## PF3D7_1452800 Uncharacterized protein, Plasmodium falciparum [Q8IKU8]

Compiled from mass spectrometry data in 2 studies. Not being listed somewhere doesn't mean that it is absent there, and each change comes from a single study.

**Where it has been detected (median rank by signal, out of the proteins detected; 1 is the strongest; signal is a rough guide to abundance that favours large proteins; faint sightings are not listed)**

stage V gametocytes: #600 of 2300 (1 study)
cultured cells: #1200 of 4100 (1 study)
gametocytes: #2400 of 4300 (1 study)

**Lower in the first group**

Plasmodium falciparum gametocytes in cultured human red blood cells | GD1 knockout vs wild type, day 3 | 1.7× (n=5)
Plasmodium falciparum IGP2 gametocytes in cultured human red blood cells | DPL deletion vs wild type, day 6 | 1.5× (n=4)
Plasmodium falciparum IGP2 gametocytes in cultured human red blood cells | DPL deletion vs wild type, day 12 | 1.6× (n=4)